# Proteins co-purifying with Flag-tagged ZUP1 in human HEK293 cells

ZUP1 is a deubiquitinase that preferentially cleaves K63-linked ubiquitin chains. The study proposes that it trims K63 links from branched K48-K63 chains on replication protein A (RPA), the single-stranded DNA-binding complex, so that the p97/VCP segregase can pull RPA off DNA. Flag-tagged wild-type ZUP1, expressed at a relatively high level in HEK293 cells, was captured on anti-Flag beads and compared with the same capture from cells carrying an empty vector.

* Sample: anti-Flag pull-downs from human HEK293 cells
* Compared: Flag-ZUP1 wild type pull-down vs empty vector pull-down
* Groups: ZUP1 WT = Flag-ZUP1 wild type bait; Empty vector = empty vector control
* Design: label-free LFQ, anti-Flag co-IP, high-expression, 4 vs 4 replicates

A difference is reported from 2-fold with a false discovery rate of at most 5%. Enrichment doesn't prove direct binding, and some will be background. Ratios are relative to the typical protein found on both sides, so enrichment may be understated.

Of 285 proteins compared, 27 were enriched.

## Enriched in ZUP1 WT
Transitional endoplasmic reticulum ATPase (VCP): 150-fold, 4/4 agree; X-ray repair cross-complementing protein 5 (XRCC5): 5.6-fold, 4/4 agree; Poly [ADP-ribose] polymerase 1 (PARP1): 4.2-fold, 4/4 agree; X-ray repair cross-complementing protein 6 (XRCC6): 3.5-fold, 4/4 agree; Replication factor C subunit 1 (RFC1): 3-fold, 4/4 agree; Transcription intermediary factor 1-beta (TRIM28): 2.7-fold, 4/4 agree; Heat shock cognate 71 kDa protein (HSPA8): 2.6-fold, 4/4 agree; Heat shock 70 kDa protein 1A (HSPA1A/HSPA1B): 2.6-fold, 4/4 agree; Endoplasmic reticulum chaperone BiP (HSPA5): 2.6-fold, 4/4 agree; Ubiquitin carboxyl-terminal hydrolase 15 (USP15): 2.5-fold, 4/4 agree.

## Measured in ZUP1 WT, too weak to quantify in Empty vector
Polyubiquitin-C (UBC/UBB/UBA52): 4/4 replicates; Zinc finger-containing ubiquitin peptidase 1 (ZUP1): 4/4 replicates; Single-stranded DNA-binding protein, mitochondrial (SSBP1): 4/4 replicates; Replication protein A 32 kDa subunit (RPA2): 4/4 replicates; Replication protein A 14 kDa subunit (RPA3): 4/4 replicates; Replication protein A 70 kDa DNA-binding subunit (RPA1): 4/4 replicates; Ubiquitin carboxyl-terminal hydrolase 11 (USP11): 4/4 replicates; E3 ubiquitin-protein ligase UBR5 (UBR5): 4/4 replicates; Melanoma-associated antigen D1 (MAGED1): 4/4 replicates; Ubiquitin-like protein NEDD8 (NEDD8): 4/4 replicates; TRPM8 channel-associated factor 1 (TCAF1): 4/4 replicates; Large proline-rich protein BAG6 (BAG6): 4/4 replicates.
Nucleosome assembly protein 1-like 1 (NAP1L1): 4/4 replicates; FAS-associated factor 2 (FAF2): 4/4 replicates; Cullin-3 (CUL3): 4/4 replicates; E3 ubiquitin-protein ligase HERC2 (HERC2): 4/4 replicates; Serpin H1 (SERPINH1): 4/4 replicates.

The p97/VCP segregase is by far the most enriched partner, and all three RPA subunits were detected only with the bait, matching the proposed role of ZUP1 in RPA extraction. Ku70/Ku80 (XRCC6/XRCC5) and PARP1 are abundant DNA-end binders that can co-purify through bound DNA, and the heat shock 70 family chaperones often accompany overexpressed baits, so these may not be specific partners.